Title: rps24e, 30S ribosomal protein S24e in Haloferax volcanii

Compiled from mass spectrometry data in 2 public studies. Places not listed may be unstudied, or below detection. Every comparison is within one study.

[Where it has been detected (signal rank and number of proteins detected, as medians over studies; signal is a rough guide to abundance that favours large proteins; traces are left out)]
cultured cells	no. 180 of 2200 (1 study)

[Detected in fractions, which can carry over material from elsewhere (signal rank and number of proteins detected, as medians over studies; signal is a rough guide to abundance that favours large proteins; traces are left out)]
cultured cells, membranes	no. 180 of 2200 (1 study)
cultured cells, soluble fraction	no. 530 of 2200 (1 study)